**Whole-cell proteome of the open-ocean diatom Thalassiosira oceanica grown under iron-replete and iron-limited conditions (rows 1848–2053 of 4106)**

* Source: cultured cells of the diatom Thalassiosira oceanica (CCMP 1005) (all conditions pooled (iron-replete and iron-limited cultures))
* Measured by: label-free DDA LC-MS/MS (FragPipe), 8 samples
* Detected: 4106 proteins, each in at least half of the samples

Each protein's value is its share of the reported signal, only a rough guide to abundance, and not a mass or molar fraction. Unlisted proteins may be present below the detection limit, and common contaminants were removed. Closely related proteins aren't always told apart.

1848. THAOC_07616 – PPM-type phosphatase domain-containing protein [K0TK05]; 29 ppm
1849. THAOC_37677 – Protein kinase domain-containing protein [K0QYI8]; 29 ppm
1850. THAOC_01998 – AcidPPc domain-containing protein [K0TQL4]; 29 ppm
1851. THAOC_11790 – 50S ribosomal protein L21 [K0SLQ9]; 29 ppm
1852. THAOC_12881 – HMG box domain-containing protein [K0T741]; 29 ppm
1853. THAOC_21503 – G domain-containing protein [K0RX74]; 29 ppm, detected in 7 of 8
1854. THAOC_17011 – Solute-binding protein family 3/N-terminal domain-containing protein [K0SAS4]; 28 ppm
1855. THAOC_17140 – RRM domain-containing protein [K0SVN1]; 28 ppm, detected in 7 of 8
1856. THAOC_21944 – 2-isopropylmalate synthase LeuA allosteric (dimerisation) domain-containing protein [K0RVX6]; 28 ppm
1857. THAOC_31668 – Elongation factor Ts, mitochondrial [K0RKL5]; 28 ppm
1858. THAOC_10709 – Uncharacterized protein [K0ST58]; 28 ppm
1859. THAOC_33275 – LNR domain-containing protein [K0R4F3]; 28 ppm
1860. THAOC_04055 – Uncharacterized protein [K0TP94]; 28 ppm
1861. THAOC_34935 – P-type phospholipid transporter [K0R2N4]; 28 ppm
1862. THAOC_01387 – Glyco_hydro_38C domain-containing protein [K0TDP4]; 28 ppm
1863. THAOC_03580 – ubiquitinyl hydrolase 1 [K0TPQ9]; 28 ppm
1864. THAOC_07277 – Uncharacterized protein [K0T2C0]; 28 ppm
1865. THAOC_31084 – Secreted protein [K0RA02]; 28 ppm
1866. THAOC_15173 – TPR_MLP1_2 domain-containing protein [K0T109]; 28 ppm
1867. THAOC_04571 – Sulfotransfer_1 domain-containing protein [K0T9M4]; 28 ppm
1868. THAOC_02238 – ATP-dependent Clp protease proteolytic subunit [K0TF27]; 28 ppm
1869. THAOC_08120 – Peptidase M14 carboxypeptidase A domain-containing protein [K0SVR7]; 28 ppm
1870. THAOC_24261 – Peptidase_M24 domain-containing protein [K0RSA1]; 28 ppm
1871. THAOC_35785 – CoA carboxyltransferase C-terminal domain-containing protein [K0R0D3]; 28 ppm
1872. THAOC_12925 – D-isomer specific 2-hydroxyacid dehydrogenase NAD-binding domain-containing protein [K0T6Y2]; 28 ppm
1873. THAOC_23662 – RxLR effector protein [K0SCK9]; 28 ppm, detected in 7 of 8
1874. THAOC_37666 – PS II complex 12 kDa extrinsic protein [K0RBH8]; 28 ppm
1875. THAOC_03327 – JmjC domain-containing protein [K0TBT3]; 28 ppm
1876. THAOC_05493 – Uncharacterized protein [K0TMR9]; 28 ppm, detected in 7 of 8
1877. THAOC_05352 – Methyltransferase type 11 domain-containing protein [K0T305]; 28 ppm
1878. THAOC_03552 – Uncharacterized protein [K0TC98]; 28 ppm, detected in 7 of 8
1879. THAOC_14834 – Chromatin target of PRMT1 protein C-terminal domain-containing protein [K0SHG7]; 28 ppm
1880. THAOC_34413 – Uncharacterized protein [K0R4Y5]; 28 ppm
1881. THAOC_15714 – NAD(P)-binding domain-containing protein [K0SF39]; 28 ppm
1882. THAOC_13253 – Transmembrane protein [K0SXV2]; 27 ppm
1883. THAOC_31902 – Uncharacterized protein [K0R8C1]; 27 ppm, detected in 7 of 8
1884. THAOC_36600 – Mevalonate kinase [K0R1M2]; 27 ppm
1885. THAOC_32886 – RWD domain-containing protein [K0RNJ8]; 27 ppm
1886. THAOC_32887 – SGF29 C-terminal domain-containing protein [K0R522]; 27 ppm
1887. THAOC_30415 – Uncharacterized protein [K0RA89]; 27 ppm
1888. THAOC_05140 – ABC1 domain-containing protein [K0T6H5]; 27 ppm
1889. THAOC_29252 – Uncharacterized protein [K0RGZ3]; 27 ppm
1890. THAOC_29910 – ABC transporter domain-containing protein [K0RCN4]; 27 ppm
1891. THAOC_34694 – THIF-type NAD/FAD binding fold domain-containing protein [K0RC32]; 27 ppm
1892. THAOC_07430 – Uncharacterized protein [K0T1X5]; 27 ppm
1893. THAOC_30109 – subtilisin [K0RAT4]; 27 ppm
1894. THAOC_27398 – CHASE domain-containing protein [K0RWN3]; 27 ppm
1895. THAOC_22170 – Glycosyltransferase 61 catalytic domain-containing protein [K0RXR6]; 27 ppm
1896. THAOC_34189 – Ubiquitin-activating enzyme SCCH domain-containing protein [K0R3V7]; 27 ppm
1897. THAOC_34927 – 20 kDa chaperonin, chloroplastic [K0R458]; 27 ppm
1898. THAOC_21703 – SCD domain-containing protein [K0SBC6]; 27 ppm
1899. secA – Protein translocase subunit SecA [E7BWK0]; 27 ppm
1900. THAOC_13636 – Peptidyl-prolyl cis-trans isomerase [K0SWW6]; 27 ppm
1901. THAOC_34982 – Amino acid transporter transmembrane domain-containing protein [K0RIA2]; 27 ppm, detected in 7 of 8
1902. THAOC_05043 – CP12 domain-containing protein [K0T8A6]; 27 ppm
1903. THAOC_06651 – PPM-type phosphatase domain-containing protein [K0TEF8]; 27 ppm
1904. THAOC_35703 – Uncharacterized protein [K0R0H9]; 27 ppm
1905. THAOC_06018 – WH2 domain-containing protein [K0T1D1]; 27 ppm
1906. THAOC_03057 – Uncharacterized protein [K0TLE8]; 27 ppm
1907. THAOC_36951 – Uncharacterized protein [K0QZD3]; 27 ppm
1908. THAOC_11847 – DUF1996 domain-containing protein [K0T9G0]; 27 ppm, detected in 7 of 8
1909. THAOC_04262 – Glutamate-5-semialdehyde dehydrogenase [K0T979]; 27 ppm
1910. THAOC_19796 – indole-3-glycerol-phosphate synthase [K0S3T1]; 27 ppm
1911. THAOC_16245 – ShKT domain-containing protein [K0SAF4]; 26 ppm
1912. THAOC_34400 – Uncharacterized protein [K0RJP3]; 26 ppm
1913. THAOC_15841 – Sugar phosphate phosphatase [K0SBH6]; 26 ppm
1914. THAOC_34311 – AP-2 complex subunit alpha [K0R582]; 26 ppm
1915. THAOC_27963 – Serpin domain-containing protein [K0RVA0]; 26 ppm
1916. THAOC_21871 – Cleft lip and palate transmembrane protein 1 [K0SHN4]; 26 ppm
1917. THAOC_20916 – VWFA domain-containing protein [K0SD99]; 26 ppm, detected in 7 of 8
1918. THAOC_08315 – Uncharacterized protein [K0TIG9]; 26 ppm
1919. THAOC_11240 – Uncharacterized protein [K0SRY6]; 26 ppm
1920. THAOC_33619 – Uncharacterized protein [K0R4T8]; 26 ppm
1921. THAOC_35988 – Ribosomal protein L37 [K0R038]; 26 ppm, detected in 4 of 8
1922. THAOC_10878 – Vacuolar protein sorting-associated protein 28 homolog [K0TBW8]; 26 ppm
1923. THAOC_21564 – RxLR effector protein [K0RX32]; 26 ppm
1924. THAOC_14830 – MRH domain-containing protein [K0SE67]; 26 ppm
1925. THAOC_31140 – Methyltransferase [K0RLW2]; 26 ppm
1926. THAOC_32573 – Uncharacterized protein [K0RPH5]; 26 ppm, detected in 7 of 8
1927. THAOC_01331 – Pterin-binding domain-containing protein [K0TQY9]; 26 ppm
1928. THAOC_03692 – Uncharacterized protein [K0TAV3]; 26 ppm
1929. THAOC_08479 – alpha-1,2-Mannosidase [K0SZ05]; 26 ppm
1930. THAOC_32517 – Uncharacterized protein [K0RPP8]; 26 ppm
1931. THAOC_18112 – threonine--tRNA ligase [K0SK72]; 26 ppm
1932. THAOC_03094 – 54S ribosomal protein L4, mitochondrial [K0T944]; 26 ppm
1933. THAOC_20826 – Uncharacterized protein [K0RYX0]; 26 ppm
1934. THAOC_24079 – N-acetyltransferase domain-containing protein [K0RSW9]; 26 ppm
1935. THAOC_34296 – SRP54-type proteins GTP-binding domain-containing protein [K0R3Q4]; 26 ppm, detected in 7 of 8
1936. THAOC_19664 – tRNA-binding domain-containing protein [K0SNN4]; 26 ppm
1937. THAOC_18801 – Major facilitator superfamily (MFS) profile domain-containing protein [K0S3Z4]; 26 ppm
1938. THAOC_08826 – Mannosylglycerate hydrolase MGH1-like glycoside hydrolase domain-containing protein [K0T8Z6]; 26 ppm
1939. THAOC_04291 – Heat shock protein 70 [K0TJF6]; 26 ppm
1940. THAOC_00316 – Helicase-associated domain-containing protein [K0TRH9]; 26 ppm
1941. THAOC_16240 – Uncharacterized protein [K0SQ46]; 26 ppm
1942. THAOC_37249 – Multifunctional fusion protein [K0RCM6]; 26 ppm
1943. THAOC_02291 – TRP C-terminal domain-containing protein [K0TFY7]; 26 ppm
1944. THAOC_32706 – Uncharacterized protein [K0R6J7]; 26 ppm
1945. THAOC_03858 – Methyltransferase domain-containing protein [K0T6N0]; 26 ppm
1946. THAOC_16526 – Peptidase S9 prolyl oligopeptidase catalytic domain-containing protein [K0SD28]; 25 ppm
1947. THAOC_07215 – Uncharacterized protein [K0SY51]; 25 ppm, detected in 6 of 8
1948. secY – Protein translocase subunit SecY [E7BWN5]; 25 ppm
1949. THAOC_33475 – SET domain-containing protein [K0R444]; 25 ppm
1950. THAOC_10014 – GAT domain-containing protein [K0TE10]; 25 ppm
1951. THAOC_19883 – 5'-3' exoribonuclease [K0S1C0]; 25 ppm, detected in 5 of 8
1952. THAOC_33762 – EF-hand domain-containing protein [K0REK9]; 25 ppm
1953. THAOC_18917 – Uncharacterized protein [K0S651]; 25 ppm
1954. THAOC_02000 – Presequence protease mitochondrial-type C-terminal domain-containing protein [K0TGX3]; 25 ppm
1955. THAOC_20244 – Importin N-terminal domain-containing protein [K0S2Q9]; 25 ppm
1956. THAOC_06328 – Uncharacterized protein [K0TLV3]; 25 ppm
1957. THAOC_16362 – Peptidase_M16 domain-containing protein [K0SPS4]; 25 ppm
1958. THAOC_21810 – Glutaredoxin domain-containing protein [K0SHU6]; 25 ppm
1959. THAOC_04144 – Shikimate dehydrogenase substrate binding N-terminal domain-containing protein [K0TAU7]; 25 ppm
1960. THAOC_05956 – V-SNARE coiled-coil homology domain-containing protein [K0T5T8]; 25 ppm
1961. THAOC_13503 – Fe2OG dioxygenase domain-containing protein [K0SHI1]; 25 ppm
1962. THAOC_30110 – DUF1995 domain-containing protein [K0REV8]; 25 ppm, detected in 7 of 8
1963. THAOC_09965 – EF-hand domain-containing protein [K0T689]; 25 ppm
1964. THAOC_04617 – Uncharacterized protein [K0TNS0]; 25 ppm
1965. THAOC_22166 – Ribose-phosphate pyrophosphokinase N-terminal domain-containing protein [K0RZ84]; 25 ppm
1966. THAOC_15459 – UBC core domain-containing protein [K0T069]; 25 ppm
1967. THAOC_08971 – Uncharacterized protein [K0TH33]; 25 ppm, detected in 7 of 8
1968. THAOC_30869 – PX domain-containing protein [K0RAK5]; 25 ppm
1969. THAOC_34869 – Prolyl 4-hydroxylase alpha subunit domain-containing protein [K0R1T9]; 25 ppm
1970. THAOC_13392 – SPRY domain-containing protein [K0SL93]; 25 ppm
1971. THAOC_28632 – Uncharacterized protein [K0RZV8]; 25 ppm
1972. THAOC_31367 – glutamate--tRNA ligase [K0R8D1]; 25 ppm
1973. THAOC_07172 – Glutaredoxin domain-containing protein [K0TKX0]; 25 ppm
1974. THAOC_22674 – STI1 domain-containing protein [K0SFA8]; 25 ppm
1975. THAOC_33480 – Uncharacterized protein [K0R537]; 25 ppm
1976. THAOC_33882 – histone deacetylase [K0R636]; 25 ppm
1977. THAOC_07362 – Uncharacterized protein [K0T264]; 25 ppm
1978. THAOC_02255 – peptidylprolyl isomerase [K0TB44]; 25 ppm
1979. THAOC_11055 – Uncharacterized protein [K0SR25]; 25 ppm, detected in 7 of 8
1980. THAOC_11070 – JmjC domain-containing protein [K0TBI3]; 25 ppm
1981. THAOC_01232 – SRCR domain-containing protein [K0TNA1]; 25 ppm
1982. THAOC_15924 – Uncharacterized protein [K0SEJ3]; 25 ppm
1983. THAOC_22858 – FAS1 domain-containing protein [K0RTG3]; 25 ppm, detected in 7 of 8
1984. THAOC_34044 – PWI domain-containing protein [K0R463]; 25 ppm
1985. THAOC_12379 – ANK_REP_REGION domain-containing protein [K0T089]; 25 ppm
1986. THAOC_06999 – Succinate dehydrogenase [ubiquinone] cytochrome b small subunit [K0TL49]; 25 ppm
1987. THAOC_35474 – Uncharacterized protein [K0R3B3]; 25 ppm
1988. THAOC_07140 – Uncharacterized protein [K0T2M9]; 25 ppm
1989. THAOC_01997 – SAP domain-containing protein [K0TGX6]; 25 ppm
1990. THAOC_20426 – Fructose-bisphosphatase [K0S2A1]; 24 ppm
1991. THAOC_10004 – RAP domain-containing protein [K0STS6]; 24 ppm
1992. THAOC_13022 – Replication factor C C-terminal domain-containing protein [K0SIM9]; 24 ppm
1993. THAOC_18654 – Heat shock protein 70 [K0SRG7]; 24 ppm
1994. THAOC_02229 – Histone deacetylase interacting domain-containing protein [K0TF38]; 24 ppm
1995. THAOC_17755 – AAA+ ATPase domain-containing protein [K0S8X4]; 24 ppm
1996. THAOC_10880 – Amine oxidase domain-containing protein [K0SNV1]; 24 ppm, detected in 6 of 8
1997. THAOC_34402 – Uncharacterized protein [K0R2K3]; 24 ppm, detected in 5 of 8
1998. THAOC_15049 – Aminotransferase class I/classII domain-containing protein [K0STC0]; 24 ppm
1999. THAOC_34411 – ABC transmembrane type-1 domain-containing protein [K0RJN0]; 24 ppm
2000. THAOC_36159 – EGF-like domain-containing protein [K0R8W4]; 24 ppm
2001. THAOC_36258 – non-specific serine/threonine protein kinase [K0R246]; 24 ppm
2002. THAOC_25254 – Nitroreductase domain-containing protein [K0S1Y4]; 24 ppm, detected in 7 of 8
2003. THAOC_22160 – Histone deacetylase [K0RVD8]; 24 ppm
2004. ccsA – Cytochrome c biogenesis protein CcsA [E7BWK2]; 24 ppm
2005. THAOC_06668 – RxLR effector protein [K0TEE5]; 24 ppm
2006. THAOC_00989 – Uncharacterized protein [K0TNK3]; 24 ppm
2007. THAOC_15791 – GH16 domain-containing protein [K0SBM6]; 24 ppm
2008. THAOC_16532 – Amidohydrolase-related domain-containing protein [K0SD23]; 24 ppm
2009. THAOC_10254 – Uncharacterized protein [K0SQH0]; 24 ppm
2010. THAOC_18236 – PDZ domain-containing protein [K0S7S3]; 24 ppm
2011. THAOC_31509 – Endonuclease/exonuclease/phosphatase domain-containing protein [K0RL51]; 24 ppm
2012. THAOC_27607 – ABC transporter domain-containing protein [K0S277]; 24 ppm
2013. THAOC_20588 – ABC1 atypical kinase-like domain-containing protein [K0SL92]; 24 ppm
2014. THAOC_36686 – CASTOR/POLLUX/SYM8 ion channel conserved domain-containing protein [K0QZ58]; 24 ppm
2015. THAOC_06118 – Anticodon-binding domain-containing protein [K0T150]; 24 ppm
2016. THAOC_34208 – EF-hand domain-containing protein [K0RDD2]; 24 ppm
2017. THAOC_06441 – Beta-ketoacyl-[acyl-carrier-protein] synthase III N-terminal domain-containing protein [K0TLR2]; 24 ppm
2018. THAOC_01016 – Helicase-associated domain-containing protein [K0TNJ1]; 24 ppm
2019. THAOC_14903 – GH18 domain-containing protein [K0SHA1]; 24 ppm
2020. THAOC_04335 – J domain-containing protein [K0T5G3]; 24 ppm
2021. THAOC_36004 – DUF6824 domain-containing protein [K0R0X5]; 24 ppm
2022. THAOC_17979 – Uncharacterized protein [K0ST87]; 24 ppm
2023. THAOC_16713 – Imidazole glycerol phosphate synthase hisHF [K0SBJ6]; 24 ppm
2024. rpl24 – 50S ribosomal protein L24, chloroplastic [E7BWM9]; 24 ppm
2025. THAOC_30921 – Uncharacterized protein [K0RMN4]; 24 ppm
2026. THAOC_18048 – UDP-glucuronate decarboxylase [K0ST41]; 24 ppm
2027. THAOC_27981 – K Homology domain-containing protein [K0RHL8]; 23 ppm, detected in 7 of 8
2028. THAOC_01806 – chloroplast protein-transporting ATPase [K0TCG9]; 23 ppm
2029. THAOC_03458 – WD_REPEATS_REGION domain-containing protein [K0TCF0]; 23 ppm
2030. THAOC_07838 – ADP/ATP translocase [K0TBI0]; 23 ppm
2031. THAOC_21565 – tryptophan--tRNA ligase [K0S0U2]; 23 ppm
2032. THAOC_31674 – Trehalose-phosphatase [K0RRY4]; 23 ppm
2033. THAOC_32644 – Chloride channel protein [K0R8R8]; 23 ppm
2034. THAOC_27087 – Glutaredoxin domain-containing protein [K0RIC8]; 23 ppm
2035. THAOC_05584 – SET domain-containing protein [K0T6Y6]; 23 ppm
2036. THAOC_09869 – DUF1996 domain-containing protein [K0SU22]; 23 ppm
2037. THAOC_35645 – Uncharacterized protein [K0RGS2]; 23 ppm, detected in 7 of 8
2038. THAOC_20489 – tRNA synthetases class I catalytic domain-containing protein [K0SLE8]; 23 ppm
2039. THAOC_13499 – Uncharacterized protein [K0SHJ3]; 23 ppm, detected in 7 of 8
2040. THAOC_03381 – Phospholipid/glycerol acyltransferase domain-containing protein [K0TBN5]; 23 ppm
2041. THAOC_12671 – RxLR effector protein [K0SM46]; 23 ppm
2042. THAOC_37567 – TLC domain-containing protein [K0QZX1]; 23 ppm, detected in 7 of 8
2043. THAOC_22483 – Uncharacterized protein [K0SFR7]; 23 ppm
2044. THAOC_00260 – Matrin-type domain-containing protein [K0TRI9]; 23 ppm, detected in 6 of 8
2045. THAOC_03576 – V-type proton ATPase proteolipid subunit [K0TKS7]; 23 ppm
2046. THAOC_03201 – Glycoside hydrolase family 19 catalytic domain-containing protein [K0TD86]; 23 ppm
2047. THAOC_07951 – ABC transporter domain-containing protein [K0SZ31]; 23 ppm
2048. THAOC_23746 – AAA domain-containing protein [K0RTL2]; 23 ppm, detected in 7 of 8
2049. THAOC_02624 – LSM domain-containing protein [K0TEZ1]; 23 ppm, detected in 5 of 8
2050. THAOC_34271 – Helicase-associated domain-containing protein [K0R5B0]; 23 ppm
2051. THAOC_36103 – GOLD domain-containing protein [K0QZY2]; 23 ppm
2052. THAOC_09087 – DNA-directed RNA polymerase RBP11-like dimerisation domain-containing protein [K0STA8]; 23 ppm
2053. THAOC_11184 – inositol-3-phosphate synthase [K0TBB2]; 23 ppm